**At1g07210, Small ribosomal subunit protein bS18c, Arabidopsis thaliana**

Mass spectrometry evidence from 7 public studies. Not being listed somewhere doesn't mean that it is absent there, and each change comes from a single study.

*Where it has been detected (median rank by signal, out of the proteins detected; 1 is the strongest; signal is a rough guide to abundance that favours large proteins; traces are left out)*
- mature pollen | no. 2100 of 3700 (1 study)
- seedling | no. 2700 of 5800 (3 studies, 2300 to 4500)
- cell suspension culture | no. 2800 of 4800 (1 study)

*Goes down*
- 72 h white light vs 0 h (etiolated) [whole seedlings of Arabidopsis thaliana Col-0 grown 3 days in the dark]: 1.6× (n=3)
- 96 h white light vs 0 h (etiolated) [whole seedlings of Arabidopsis thaliana Col-0 grown 3 days in the dark]: 1.6× (n=3)
- nitrogen starvation vs control with nitrogen, in atg8 nine-gene mutant [Arabidopsis thaliana plants]: 1.5× (n=4)

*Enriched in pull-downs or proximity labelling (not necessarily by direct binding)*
- mtIF3-HA pull-down vs wild-type control pull-down [anti-HA pull-downs from mitochondria purified from Arabidopsis thaliana]: 13× (n=2)